**RHTO_05194 Importin beta-4 subunit, Rhodotorula toruloides**

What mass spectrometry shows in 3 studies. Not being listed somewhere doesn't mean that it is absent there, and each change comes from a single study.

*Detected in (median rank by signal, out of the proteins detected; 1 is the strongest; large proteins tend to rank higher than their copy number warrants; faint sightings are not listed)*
• cultured cells | no. 380 of 2800 (3 studies, 360 to 570)

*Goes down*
• xylose vs glucose as sole carbon source, in Rhodotorula toruloides CBS 14 cells grown in batch bioreactor cultures under nitrogen limitation: 1.5x (n=3)
• 120 h stationary phase vs 48 h exponential phase, in Rhodotorula toruloides cells grown on xylose in batch bioreactors: 2x (n=3)
• 168 h late stationary phase vs 48 h exponential phase, in Rhodotorula toruloides cells grown on xylose in batch bioreactors: 2x (n=3)
• xylose vs glucose as carbon source, exponential phase, in Rhodotorula toruloides CCT 7815 cells grown in batch bioreactors in chemically defined mineral medium: 4.8x (n=2)